# cAMP-activated global transcriptional regulator Vfr (vfr), Pseudomonas aeruginosa

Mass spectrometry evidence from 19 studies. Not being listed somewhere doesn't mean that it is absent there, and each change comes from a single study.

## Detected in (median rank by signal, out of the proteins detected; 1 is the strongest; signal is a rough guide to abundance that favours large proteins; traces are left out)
intracellular in epithelial cells (Pseudomonas aeruginosa with Homo sapiens)  rank 470 of 4200 (1 study)
cultured cells (Pseudomonas aeruginosa with Pseudomonas phage phiKZ)  rank 520 of 3000 (2 studies, 400 to 630)
cultured cells  rank 500 of 2700 (15 studies, middle half 370 to 700)
cultured cells (Pseudomonas aeruginosa with Pseudomonas phage WCHPA-P1)  rank 820 of 3400 (1 study)

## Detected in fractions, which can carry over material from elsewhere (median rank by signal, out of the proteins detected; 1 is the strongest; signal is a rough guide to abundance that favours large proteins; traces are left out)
cultured cells, extracellular vesicles  rank 110 of 1800 (1 study)
cultured cells, membranes  rank 580 of 3600 (1 study)

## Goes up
nutrient-replete growth vs 48 h nitrogen starvation [Pseudomonas aeruginosa UCBPP-PA14 cells in MOPS minimal medium]: 2-fold (n=4)

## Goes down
oxaborole-resistant mutant 11 vs wild type [Pseudomonas aeruginosa cultured in LB medium to early stationary phase]: 1.6-fold (n=4)